Title: Non-specific lipid-transfer protein 8 (LTP8), Arabidopsis thaliana

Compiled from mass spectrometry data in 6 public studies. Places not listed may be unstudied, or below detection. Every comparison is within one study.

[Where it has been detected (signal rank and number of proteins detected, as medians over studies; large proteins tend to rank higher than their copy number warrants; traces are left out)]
- dry seed  rank 48 of 2800 (1 study)
- seedling  rank 3100 of 6800 (1 study)
- seed  rank 3500 of 7800 (1 study)

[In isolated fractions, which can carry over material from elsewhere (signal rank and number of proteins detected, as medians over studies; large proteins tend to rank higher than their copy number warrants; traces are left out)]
- germinating seed, heat-stable proteome  rank 140 of 490 (1 study)
- seed, polysomes  rank 830 of 5300 (1 study)
- seed, monosomes  rank 980 of 6300 (1 study)

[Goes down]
- imbibed (48 h) vs after-ripened seeds, monosomal fraction — seeds of Arabidopsis thaliana accession Cvi-0 — 4× (n=3)

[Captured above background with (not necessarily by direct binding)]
- GFP-AGO1 pull-down vs Col-0 (no GFP) control pull-down, both after 1 h at 37°C — anti-GFP pull-downs from Arabidopsis thaliana seedlings — quantified only in GFP-AGO1 bait (n=4)